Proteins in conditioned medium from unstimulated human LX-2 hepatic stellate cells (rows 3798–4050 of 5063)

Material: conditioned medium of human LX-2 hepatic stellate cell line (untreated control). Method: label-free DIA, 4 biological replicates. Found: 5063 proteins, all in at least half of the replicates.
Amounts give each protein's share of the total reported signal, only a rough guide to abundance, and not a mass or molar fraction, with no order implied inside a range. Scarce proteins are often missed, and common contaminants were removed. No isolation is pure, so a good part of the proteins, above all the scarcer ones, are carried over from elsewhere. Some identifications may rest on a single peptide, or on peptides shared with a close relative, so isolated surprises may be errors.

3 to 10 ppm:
AACS, Acetoacetyl-CoA synthetase  annotated in: cytoplasm and cytosol
ACADM, Medium-chain specific acyl-CoA dehydrogenase, mitochondrial  annotated in: mitochondrion
ACOT2, Acyl-coenzyme A thioesterase 2, mitochondrial  annotated in: mitochondrion
ACSL3, Fatty acid CoA ligase Acsl3  annotated in: mitochondrion and peroxisome
AGAP3, Arf-GAP with GTPase, ANK repeat and PH domain-containing protein 3  annotated in: cytoplasm
AGO3, Protein argonaute-3  annotated in: cytoplasm and p-body
AKAP13, A-kinase anchor protein 13  annotated in: cytoplasm and cytosol
ALKBH5, RNA demethylase ALKBH5  annotated in: nucleus
ANAPC10, Anaphase-promoting complex subunit 10
ANAPC4, Anaphase-promoting complex subunit 4  annotated in: nucleus
ANKHD1, Ankyrin repeat and KH domain-containing protein 1  annotated in: cytoplasm
ARHGAP10, Rho GTPase-activating protein 10  annotated in: cytoplasm and perinuclear region
ARHGAP29, Rho GTPase-activating protein 29
ARMC9, LisH domain-containing protein ARMC9  annotated in: cytoplasm and cytoskeleton
ARMH3, Armadillo-like helical domain-containing protein 3  annotated in: Golgi and cytoplasm
ARRDC1, Arrestin domain-containing protein 1  annotated in: cell membrane
ARSK, Arylsulfatase K  annotated in: secreted and lysosome
ASAP1, Arf-GAP with SH3 domain, ANK repeat and PH domain-containing protein 1  annotated in: cytoplasm and membrane
ASCC2, Activating signal cointegrator 1 complex subunit 2  annotated in: nucleus
ASPH, Aspartyl/asparaginyl beta-hydroxylase  annotated in: endoplasmic reticulum and sarcoplasmic reticulum membrane
ATE1, Arginyl-tRNA--protein transferase 1  annotated in: nucleus and cytoplasm
ATG12, Ubiquitin-like protein ATG12  annotated in: cytoplasm and preautophagosomal structure membrane
BCAR1, Breast cancer anti-estrogen resistance protein 1  annotated in: cell junction and focal adhesion
BCHE, Cholinesterase  annotated in: secreted
BCL10, B-cell lymphoma/leukemia 10  annotated in: cytoplasm and perinuclear region
BIRC5, Baculoviral IAP repeat-containing protein 5  annotated in: cytoplasm and nucleus
BLOC1S1, Biogenesis of lysosome-related organelles complex 1 subunit 1  annotated in: mitochondrion and cytoplasm
BLOC1S6, Biogenesis of lysosome-related organelles complex 1 subunit 6  annotated in: cytoplasm and membrane
BRAP, BRCA1-associated protein  annotated in: cytoplasm
BYSL, Bystin  annotated in: cytoplasm and nucleus
C2, Complement C2  annotated in: secreted and cell surface
CAMK2G, Calcium/calmodulin-dependent protein kinase type II subunit gamma  annotated in: sarcoplasmic reticulum membrane
CARD19, Caspase recruitment domain-containing protein 19  annotated in: nucleus and endoplasmic reticulum
CASP8, Caspase-8  annotated in: cytoplasm and nucleus
CASTOR2, Cytosolic arginine sensor for mTORC1 subunit 2  annotated in: cytoplasm and cytosol
CCDC92, Coiled-coil domain-containing protein 92  annotated in: cytoplasm and cytoskeleton
CCDC9B, Coiled-coil domain-containing protein 9B
CDCA2, Cell division cycle-associated protein 2  annotated in: nucleus
CDH11, Cadherin-11  annotated in: cell membrane
CDHR1, Cadherin-related family member 1  annotated in: cell membrane
CDIPT, CDP-diacylglycerol--inositol 3-phosphatidyltransferase  annotated in: endoplasmic reticulum and cell membrane
CDK16, Cyclin-dependent kinase 16  annotated in: cytoplasm and cytoplasmic vesicle
CEP44, Centrosomal protein of 44 kDa  annotated in: cytoplasm and cytoskeleton
CFAP298, Cilia- and flagella-associated protein 298  annotated in: cytoplasm and cytoskeleton
CKAP2, Cytoskeleton-associated protein 2  annotated in: cytoplasm and cytoskeleton
CLCC1, Chloride channel CLIC-like protein 1  annotated in: endoplasmic reticulum
CLTCL1, Clathrin heavy chain 2  annotated in: cytoplasmic vesicle membrane and membrane
CNNM3, Metal transporter CNNM3  annotated in: cell membrane
CNOT10, CCR4-NOT transcription complex subunit 10  annotated in: cytoplasm and nucleus
COIL, Coilin  annotated in: nucleus and cajal body
COMMD8, COMM domain-containing protein 8  annotated in: cytoplasm and nucleus
COPZ2, Coatomer subunit zeta-2  annotated in: cytoplasm and endoplasmic reticulum
COX5A, Cytochrome c oxidase subunit 5A, mitochondrial  annotated in: mitochondrion
DCUN1D4, DCN1-like protein 4  annotated in: nucleus
DDX20, Probable ATP-dependent RNA helicase DDX20  annotated in: cytoplasm and nucleus
DDX56, Probable ATP-dependent RNA helicase DDX56  annotated in: nucleus and nucleolus
DHCR24, Delta(24)-sterol reductase  annotated in: endoplasmic reticulum and Golgi
DIMT1, Dimethyladenosine transferase  annotated in: nucleus and nucleoplasm
DNASE1L1, Deoxyribonuclease-1-like 1  annotated in: endoplasmic reticulum
DOCK1, Dedicator of cytokinesis protein 1  annotated in: cytoplasm and membrane
DOHH, Deoxyhypusine hydroxylase
DSP, Desmoplakin  annotated in: cell junction and desmosome
EFNB2, Ephrin-B2  annotated in: cell membrane and cell junction
ELP4, Elongator complex protein 4  annotated in: cytoplasm and nucleus
ENDOD1, Endonuclease domain-containing 1 protein  annotated in: secreted
EPS8L2, Epidermal growth factor receptor kinase substrate 8-like protein 2  annotated in: cytoplasm and cell projection
EXOC5, Exocyst complex component 5  annotated in: cytoplasm and midbody
EXOSC1, Exosome complex component CSL4  annotated in: nucleus and nucleolus
EXOSC3, Exosome complex component RRP40  annotated in: cytoplasm and nucleus
F8A1, 40-kDa huntingtin-associated protein  annotated in: cytoplasm and nucleus
FAM107B, Protein FAM107B
FAM20B, Glycosaminoglycan xylosylkinase  annotated in: Golgi
FBXO21, F-box only protein 21
FCGRT, IgG receptor FcRn large subunit p51  annotated in: cell membrane and endosome membrane
FIBP, Acidic fibroblast growth factor intracellular-binding protein  annotated in: nucleus and endomembrane system
FKBP7, Peptidyl-prolyl cis-trans isomerase FKBP7  annotated in: endoplasmic reticulum
FMNL1, Formin-like protein 1  annotated in: cytoplasm and cell membrane
FOCAD, Focadhesin  annotated in: cell junction and focal adhesion
FTSJ1, tRNA (cytidine(32)/guanosine(34)-2'-O)-methyltransferase  annotated in: cytoplasm and nucleus
FYCO1, FYVE and coiled-coil domain-containing protein 1  annotated in: cytoplasmic vesicle and autophagosome
GAS6, Growth arrest-specific protein 6  annotated in: secreted
GCC2, GRIP and coiled-coil domain-containing protein 2  annotated in: cytoplasm and Golgi
GDAP1L1, Ganglioside-induced differentiation-associated protein 1-like 1
GID8, Glucose-induced degradation protein 8 homolog  annotated in: cytoplasm and nucleus
GIT2, ARF GTPase-activating protein GIT2
GOLGA8CP/GOLGA8S/GOLGA8DP, Golgin subfamily A member 8C
GOPC, Golgi-associated PDZ and coiled-coil motif-containing protein  annotated in: cytoplasm and Golgi
GOSR2, Golgi SNAP receptor complex member 2  annotated in: Golgi and endoplasmic reticulum
GPN3, GPN-loop GTPase 3
GRK2, Beta-adrenergic receptor kinase 1  annotated in: cytoplasm and cell membrane
GTF2A1, Transcription initiation factor IIA subunit 1  annotated in: nucleus
GTF2E2, Transcription initiation factor IIE subunit beta  annotated in: nucleus
GTF3C3, General transcription factor 3C polypeptide 3  annotated in: nucleus
GTF3C5, General transcription factor 3C polypeptide 5  annotated in: nucleus
HABP4, Intracellular hyaluronan-binding protein 4  annotated in: nucleus and cytoplasm
HDHD2, Haloacid dehalogenase-like hydrolase domain-containing protein 2
HDHD5, Haloacid dehalogenase-like hydrolase domain-containing 5
HIF1AN, Hypoxia-inducible factor 1-alpha inhibitor  annotated in: nucleus and cytoplasm
HMGCL, Hydroxymethylglutaryl-CoA lyase, mitochondrial  annotated in: mitochondrion and peroxisome
HNRNPH2, Heterogeneous nuclear ribonucleoprotein H2  annotated in: nucleus and nucleoplasm
HOMER3, Homer protein homolog 3  annotated in: cytoplasm and postsynaptic density
HS1BP3, HCLS1-binding protein 3
HSCB, Iron-sulfur cluster co-chaperone protein HscB  annotated in: cytoplasm and mitochondrion
HSPA14, Heat shock 70 kDa protein 14  annotated in: cytoplasm and cytosol
HTRA3, Serine protease HTRA3  annotated in: secreted
IKBKG, NF-kappa-B essential modulator  annotated in: cytoplasm and nucleus
IL4I1, L-amino-acid oxidase  annotated in: secreted and lysosome
ING3, Inhibitor of growth protein 3  annotated in: nucleus
INPPL1, Phosphatidylinositol 3,4,5-trisphosphate 5-phosphatase 2  annotated in: cytoplasm and cytosol
IQGAP3, Ras GTPase-activating-like protein IQGAP3
ISG20, Interferon-stimulated gene 20 kDa protein  annotated in: nucleus and nucleolus
JAK1, Tyrosine-protein kinase JAK1  annotated in: endomembrane system
JAM2, Junctional adhesion molecule B  annotated in: cell membrane and cell junction
JUN, Transcription factor Jun  annotated in: nucleus
KATNAL1, Katanin p60 ATPase-containing subunit A-like 1  annotated in: cytoplasm and cytoskeleton
KCTD12, BTB/POZ domain-containing protein KCTD12  annotated in: presynaptic cell membrane and postsynaptic cell membrane
KIN, DNA/RNA-binding protein KIN17  annotated in: nucleus and cytoplasm
KLC4, Kinesin light chain 4  annotated in: cytoplasm and cytoskeleton
LAMA1, Laminin subunit alpha-1  annotated in: secreted and extracellular space
LGALS8, Galectin-8  annotated in: cytoplasmic vesicle and cytoplasm
MACROD1, ADP-ribose glycohydrolase MACROD1  annotated in: nucleus
MAP2K3, Dual specificity mitogen-activated protein kinase kinase 3
MAP3K20, Mitogen-activated protein kinase kinase kinase 20  annotated in: cytoplasm and nucleus
MARK2, Serine/threonine-protein kinase MARK2  annotated in: cell membrane and cytoplasm
MASP1, Mannan-binding lectin serine protease 1  annotated in: secreted
MAX, Protein max  annotated in: nucleus and cell projection
MECR, Enoyl-[acyl-carrier-protein] reductase, mitochondrial  annotated in: mitochondrion and cytoplasm
MED19, Mediator of RNA polymerase II transcription subunit 19  annotated in: nucleus
MED24, Mediator of RNA polymerase II transcription subunit 24  annotated in: nucleus
MED30, Mediator of RNA polymerase II transcription subunit 30  annotated in: nucleus
MEPCE, 7SK snRNA methylphosphate capping enzyme  annotated in: nucleus
MEST, Mesoderm-specific transcript homolog protein  annotated in: endoplasmic reticulum
METTL3, N(6)-adenosine-methyltransferase catalytic subunit METTL3  annotated in: nucleus and cytoplasm
MGP, Matrix Gla protein  annotated in: secreted
MICALL1, MICAL-like protein 1  annotated in: recycling endosome membrane and late endosome membrane
MLLT1, Protein ENL  annotated in: nucleus
MPI, Mannose-6-phosphate isomerase  annotated in: cytoplasm
MPZL1, Myelin protein zero-like protein 1  annotated in: membrane
MRPL1, Large ribosomal subunit protein uL1m  annotated in: mitochondrion
MST1, Hepatocyte growth factor-like protein  annotated in: secreted
MXD3, Max dimerization protein 3  annotated in: nucleus
MXRA7, Matrix-remodeling-associated protein 7  annotated in: membrane
NAA35, N-alpha-acetyltransferase 35, NatC auxiliary subunit  annotated in: cytoplasm
NCAPH, Condensin complex subunit 2  annotated in: nucleus and cytoplasm
NCBP3, Nuclear cap-binding protein subunit 3  annotated in: nucleus and cytoplasm
NCOA7, Nuclear receptor coactivator 7  annotated in: nucleus
NCS1, Neuronal calcium sensor 1  annotated in: Golgi and postsynaptic density
NEK7, Serine/threonine-protein kinase Nek7  annotated in: nucleus and cytoplasm
NEK9, Serine/threonine-protein kinase Nek9  annotated in: cytoplasm and nucleus
NIPSNAP1, Protein NipSnap homolog 1  annotated in: mitochondrion
NOC3L, Nucleolar complex protein 3 homolog  annotated in: nucleus and nucleolus
NPTN, Neuroplastin  annotated in: cell membrane and postsynaptic density
NRBF2, Nuclear receptor-binding factor 2  annotated in: nucleus and cytoplasm
NSL1, Kinetochore-associated protein NSL1 homolog  annotated in: nucleus and chromosome
NSMAF, Protein FAN
NUDT15, Nucleotide triphosphate diphosphatase NUDT15
NUP107, Nuclear pore complex protein Nup107  annotated in: nucleus and nuclear pore complex
NUP160, Nuclear pore complex protein Nup160  annotated in: nucleus and nuclear pore complex
OAS3, 2'-5'-oligoadenylate synthase 3  annotated in: cytoplasm and nucleus
OGDH, 2-oxoglutarate dehydrogenase complex component E1  annotated in: mitochondrion and nucleus
OLFML2B, Olfactomedin-like protein 2B  annotated in: secreted
ORC4, Origin recognition complex subunit 4  annotated in: nucleus
OSBPL1A, Oxysterol-binding protein-related protein 1  annotated in: late endosome
OSBPL8, Oxysterol-binding protein-related protein 8  annotated in: endoplasmic reticulum and nucleus
PAXBP1, PAX3- and PAX7-binding protein 1  annotated in: nucleus
PCDH17, Protocadherin-17  annotated in: cell membrane
PCDH18, Protocadherin-18  annotated in: cell membrane
PCDHGC5, Protocadherin gamma-C5  annotated in: cell membrane
PCYOX1L, Prenylcysteine oxidase 1-like  annotated in: secreted
PDLIM2, PDZ and LIM domain protein 2  annotated in: cytoplasm and nucleus
PDXDC1, Pyridoxal-dependent decarboxylase domain-containing protein 1
PHC2, Polyhomeotic-like protein 2  annotated in: nucleus
PIK3R1, Phosphatidylinositol 3-kinase regulatory subunit alpha
POFUT2, GDP-fucose protein O-fucosyltransferase 2  annotated in: endoplasmic reticulum and Golgi
POLR1B, DNA-directed RNA polymerase I subunit RPA2  annotated in: nucleus and nucleolus
POLR1F, DNA-directed RNA polymerase I subunit RPA43  annotated in: nucleus and nucleolus
PPP1R12C, Protein phosphatase 1 regulatory subunit 12C  annotated in: cytoplasm and cytoskeleton
PPP6R1, Serine/threonine-protein phosphatase 6 regulatory subunit 1  annotated in: cytoplasm
PRKAR2B, cAMP-dependent protein kinase type II-beta regulatory subunit  annotated in: cytoplasm and cell membrane
PSG5, Pregnancy-specific beta-1-glycoprotein 5  annotated in: secreted
PTGFRN, Prostaglandin F2 receptor negative regulator  annotated in: endoplasmic reticulum and Golgi
PTPN14, Tyrosine-protein phosphatase non-receptor type 14  annotated in: cytoplasm and cytoskeleton
PWP2, Periodic tryptophan protein 2 homolog  annotated in: nucleus and nucleolus
PYCR2, Pyrroline-5-carboxylate reductase 2  annotated in: cytoplasm and mitochondrion
RABGAP1L, Rab GTPase-activating protein 1-like  annotated in: cytoplasmic vesicle and early endosome
RAP2A, Ras-related protein Rap-2a  annotated in: midbody and cell projection
RAP2C, Ras-related protein Rap-2c  annotated in: cytoplasm and recycling endosome membrane
RILPL1, RILP-like protein 1  annotated in: cytoplasm and cytosol
RND3, Rho-related GTP-binding protein RhoE  annotated in: Golgi
RNF114, E3 ubiquitin-protein ligase RNF114  annotated in: cytoplasm and nucleus
RPF2, Ribosome production factor 2 homolog  annotated in: nucleus and nucleolus
RPL7L1, Ribosomal protein uL30-like
RPS6KA5/RPS6KA4, Ribosomal protein S6 kinase alpha-5  annotated in: nucleus and cytoplasm
S100A3, Protein S100-A3  annotated in: cytoplasm
SARS2, Serine--tRNA ligase, mitochondrial  annotated in: mitochondrion
SELENOM, Selenoprotein M  annotated in: cytoplasm and perinuclear region
SFXN1, Sideroflexin-1  annotated in: mitochondrion
SFXN3, Sideroflexin-3  annotated in: mitochondrion
SGCE, Epsilon-sarcoglycan  annotated in: cell membrane and sarcolemma
SHBG, Sex hormone-binding globulin  annotated in: secreted
SHCBP1, SHC SH2 domain-binding protein 1  annotated in: midbody and cytoplasm
SLC12A4, Solute carrier family 12 member 4  annotated in: cell membrane
SLC25A24, Mitochondrial adenyl nucleotide antiporter SLC25A24  annotated in: mitochondrion
SMAD2, Mothers against decapentaplegic homolog 2  annotated in: cytoplasm and nucleus
SMC6, Structural maintenance of chromosomes protein 6  annotated in: nucleus and chromosome
SMG9, Nonsense-mediated mRNA decay factor SMG9
SNX8, Sorting nexin-8  annotated in: early endosome membrane
SON, Protein SON  annotated in: nucleus
SOS1, Son of sevenless homolog 1
SPART, Spartin  annotated in: cytoplasm and midbody
SPATA20, Spermatogenesis-associated protein 20  annotated in: secreted
SQOR, Sulfide:quinone oxidoreductase, mitochondrial  annotated in: mitochondrion
STAMBP, STAM-binding protein  annotated in: nucleus and membrane
STRN4, Striatin-4  annotated in: cytoplasm
STT3A, Dolichyl-diphosphooligosaccharide--protein glycosyltransferase subunit STT3A  annotated in: endoplasmic reticulum
STX10, Syntaxin-10  annotated in: Golgi
SUFU, Suppressor of fused homolog  annotated in: cytoplasm and nucleus
SUGP1, SURP and G-patch domain-containing protein 1  annotated in: nucleus
TASOR, Protein TASOR  annotated in: nucleus and chromosome
TBC1D22A, TBC1 domain family member 22A
TECR, Very-long-chain enoyl-CoA reductase  annotated in: endoplasmic reticulum
TGFBR3, Transforming growth factor beta receptor type 3  annotated in: cell membrane and secreted
THAP12, 52 kDa repressor of the inhibitor of the protein kinase
THOC7, THO complex subunit 7  annotated in: cytoplasm and nucleus
TICAM2/TMED7, TIR domain-containing adapter molecule 2  annotated in: cytoplasm and Golgi
TJAP1, Tight junction-associated protein 1  annotated in: Golgi and cell junction
TLE3, Transducin-like enhancer protein 3  annotated in: nucleus
TM9SF2, Transmembrane 9 superfamily member 2  annotated in: endosome membrane and Golgi
TMED2, Transmembrane emp24 domain-containing protein 2  annotated in: cytoplasmic vesicle membrane and cytoplasmic vesicle
TMED9, Transmembrane emp24 domain-containing protein 9  annotated in: endoplasmic reticulum and Golgi
TMEM135, Transmembrane protein 135  annotated in: mitochondrion and peroxisome
TMEM33, Transmembrane protein 33  annotated in: endoplasmic reticulum and melanosome
TNFRSF10B, Tumor necrosis factor receptor superfamily member 10B  annotated in: membrane
TOR1AIP2, Torsin-1A-interacting protein 2, isoform IFRG15
TRIM26, Tripartite motif-containing protein 26  annotated in: cytoplasm and nucleus
TSEN34, tRNA-splicing endonuclease subunit Sen34  annotated in: nucleus and nucleolus
TSPO, Translocator protein  annotated in: mitochondrion
TTYH3, Protein tweety homolog 3  annotated in: cell membrane
ULBP3, UL16-binding protein 3  annotated in: cell membrane
URI1, Unconventional prefoldin RPB5 interactor 1  annotated in: nucleus and cytoplasm
USF2, Upstream stimulatory factor 2  annotated in: nucleus
USP48, Ubiquitin carboxyl-terminal hydrolase 48  annotated in: cytoplasm and nucleus
VPS18, Vacuolar protein sorting-associated protein 18 homolog  annotated in: late endosome membrane and lysosome
VPS35L, VPS35 endosomal protein-sorting factor-like  annotated in: membrane and endosome
VPS52, Vacuolar protein sorting-associated protein 52 homolog  annotated in: Golgi and endosome membrane
WDR33, pre-mRNA 3' end processing protein WDR33  annotated in: nucleus
WDR89, WD repeat-containing protein 89
YIPF5, Protein YIPF5  annotated in: endoplasmic reticulum and Golgi
ZC3H13, Zinc finger CCCH domain-containing protein 13  annotated in: nucleus and nucleoplasm
ZC3H18, Zinc finger CCCH domain-containing protein 18  annotated in: nucleus
ZC3HC1, Zinc finger C3HC-type protein 1  annotated in: nucleus
ZDHHC5, Palmitoyltransferase ZDHHC5  annotated in: cell membrane and synapse
ZWILCH, Protein zwilch homolog  annotated in: chromosome and centromere